# Urinary proteome of mice after 12 days of IL-33 administration versus PBS controls

Mice received repeated IL-33 or PBS, and urine was collected on day 12. IL-33 is an alarmin that activates group 2 innate lymphoid cells, which release IL-5 and recruit eosinophils. In this model, long-term dosing produces occlusive thickening of the pulmonary arteries resembling pulmonary arterial hypertension.

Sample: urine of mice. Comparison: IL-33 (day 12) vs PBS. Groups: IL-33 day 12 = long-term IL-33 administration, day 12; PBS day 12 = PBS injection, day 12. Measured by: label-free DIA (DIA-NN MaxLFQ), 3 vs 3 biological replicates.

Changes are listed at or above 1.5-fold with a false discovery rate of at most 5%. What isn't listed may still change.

Of 288 proteins tested, 1 was higher and 1 lower in “IL-33 day 12” than in “PBS day 12”.

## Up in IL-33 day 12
* Ear1 Eosinophil cationic protein 1; 5.3-fold

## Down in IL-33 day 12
* Btd Biotinidase; 2.8-fold

Eosinophil cationic protein 1 (Ear1), a granule ribonuclease of eosinophils, is higher in the urine of IL-33-treated mice. This fits the eosinophil recruitment that IL-33 drives. Few urinary proteins pass the strict significance test at this time point.